Title: Vitis vinifera VIT_01s0137g00420 – Proteasome subunit beta type [D7SME1]

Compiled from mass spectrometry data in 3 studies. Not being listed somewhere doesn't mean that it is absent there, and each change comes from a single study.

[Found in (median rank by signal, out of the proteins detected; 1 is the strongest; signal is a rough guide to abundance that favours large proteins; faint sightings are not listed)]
- leaf petiole (Vitis vinifera with Grapevine red blotch virus)	#840 of 4000 (1 study)
- berry mesocarp	#520 of 1400 (1 study)
- leaf petiole	#900 of 3900 (1 study)
- berry skin	#560 of 1000 (1 study)
- leaf	#950 of 2900 (1 study)
- leaf (Vitis vinifera with Grapevine red blotch virus)	#990 of 3000 (1 study)
- berry skin (Vitis vinifera with Vitis berlandieri with Vitis riparia)	#590 of 1000 (1 study)
- young leaf (Vitis vinifera with Grapevine red blotch virus)	#1300 of 2400 (1 study)
- young leaf	#1400 of 2400 (1 study)